nicotinate phosphoribosyltransferase (PF3D7_0629100) in Plasmodium falciparum

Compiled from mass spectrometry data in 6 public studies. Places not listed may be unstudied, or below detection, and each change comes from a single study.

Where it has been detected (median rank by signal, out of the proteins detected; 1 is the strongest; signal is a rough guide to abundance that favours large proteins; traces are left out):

- asexual blood stage (Plasmodium falciparum with Homo sapiens)  #820 of 5900 (1 study)
- gametocytes  #920 of 4300 (1 study)
- cultured cells  #950 of 3800 (2 studies, 770 to 1100)
- stage V gametocytes  #760 of 2300 (1 study)
- cultured cells (Plasmodium falciparum with Homo sapiens)  #1700 of 2500 (1 study)

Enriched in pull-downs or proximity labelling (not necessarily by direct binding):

- PfSAMS-GFP-BirA pull-down vs wild-type NF54 control pull-down [streptavidin pull-downs from schizont-stage Plasmodium falciparum NF54 parasites cultured in human erythrocytes]: 3.4-fold (n=3)